== Daglb, Diacylglycerol lipase-beta in Rattus norvegicus [P0C1S9] ==

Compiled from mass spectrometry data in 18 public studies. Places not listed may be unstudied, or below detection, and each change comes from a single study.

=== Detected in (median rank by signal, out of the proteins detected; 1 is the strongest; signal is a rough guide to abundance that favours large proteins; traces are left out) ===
blood — no. 390 of 1400 (1 study)
biotube graft — no. 980 of 1600 (1 study)
hippocampus — no. 3200 of 8500 (2 studies, 1500 to 4900)
trigeminal ganglion — no. 2400 of 4800 (1 study)
frontal cortex — no. 2500 of 4800 (1 study)
oligodendrocyte precursor cells — no. 2400 of 3400 (1 study)
INS-1E cells — no. 4300 of 10000 (1 study)
cultured neuronal cells — no. 3500 of 6300 (1 study)
heart — no. 3600 of 6700 (1 study)
spinal cord — no. 4100 of 6200 (3 studies, 2600 to 4800)
neurointermediate lobe of pituitary — no. 4700 of 7800 (1 study)

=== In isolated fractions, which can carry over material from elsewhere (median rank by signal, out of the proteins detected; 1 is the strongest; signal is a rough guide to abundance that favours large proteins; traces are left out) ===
brain, synaptic vesicles — no. 940 of 3200 (1 study)

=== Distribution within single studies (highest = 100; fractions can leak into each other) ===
fractions of INS-1E cells: membranes 100, nucleus 72, whole 57, cytoplasm 23

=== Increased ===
Fbxw7 siRNA knockdown vs non-targeting control siRNA, in rat primary oligodendrocyte precursor cells differentiated into oligodendrocytes in culture for 72 h after siRNA electroporation: 1.5x (n=5)

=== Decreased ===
3 days of differentiation vs undifferentiated myoblasts, in membrane-enriched fraction of rat L6 myoblast cell line differentiated into myotubes: 1.3x (n=3)
7-day myotubes vs undifferentiated myoblasts, in membrane-enriched fraction of rat L6 myoblast cell line differentiated into myotubes: 1.4x (n=3)

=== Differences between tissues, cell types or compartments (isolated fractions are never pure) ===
synaptic vesicle fraction vs synaptosome fraction, in Rattus norvegicus brain: 9.8x higher (n=3)
cytoplasm vs total lysate, in Rattus norvegicus INS-1E cells: 3.2x lower (n=3)